Small molecules identified in whole blood of female mice by untargeted LC-MS/MS

Adult female mice received a single intraperitoneal injection of ampicillin, vancomycin or saline and were sampled one or six days later, and whole blood was collected by cardiac puncture. Homogenised samples were extracted with methanol and analysed by reversed-phase liquid chromatography with tandem mass spectrometry in positive ion mode, with compounds named by matching fragment spectra to reference libraries. The list pools all treatment groups and time points and shows how often each compound was identified.

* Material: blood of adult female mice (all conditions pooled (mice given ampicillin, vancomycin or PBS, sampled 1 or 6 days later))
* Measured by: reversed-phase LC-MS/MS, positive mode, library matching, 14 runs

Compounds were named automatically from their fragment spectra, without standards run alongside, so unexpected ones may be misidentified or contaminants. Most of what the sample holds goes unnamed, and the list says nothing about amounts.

metabolite	runs_found_in
Spermidine	13/14
Glycerophosphocholine	12/14
Arginine	11/14
Pantothenic acid	11/14
AMP	10/14
Ergothioneine	10/14
N6,N6,N6-Trimethyllysine	10/14
Taurine	5/14
ADP	4/14
Spermine	3/14
5'-Methylthioadenosine	2/14
CDP-choline	2/14
S-Adenosylmethionine	2/14

Ergothioneine, a diet-derived antioxidant that red blood cells take up through a dedicated transporter, was seen in most runs. Adenine nucleotides, S-adenosylmethionine and 5'-methylthioadenosine reflect cellular metabolism in blood cells, and here AMP means adenosine monophosphate, not the antibiotic ampicillin.